Pseudomonas aeruginosa PA14_21000, Phthiocerol/phthiodiolone dimycocerosyl transferase [A0A0H2ZE28]

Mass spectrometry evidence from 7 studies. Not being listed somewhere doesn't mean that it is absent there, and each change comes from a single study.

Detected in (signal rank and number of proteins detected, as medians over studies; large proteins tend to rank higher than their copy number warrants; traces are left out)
* pellicle biofilm | #800 of 1800 (1 study)
* cultured cells | #1100 of 2600 (6 studies, 330 to 2100)

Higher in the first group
* 6 h vs 1 h of growth [Pseudomonas aeruginosa PA14 liquid cultures]: 4× (n=4)
* 10 h vs 1 h of growth [Pseudomonas aeruginosa PA14 liquid cultures]: 2× (n=4)

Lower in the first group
* nutrient-replete growth vs 48 h nitrogen starvation [Pseudomonas aeruginosa UCBPP-PA14 cells in MOPS minimal medium]: 6× (n=4)
* miaA deletion vs wild type [Pseudomonas aeruginosa PA14 cultures]: 2.8× (n=3)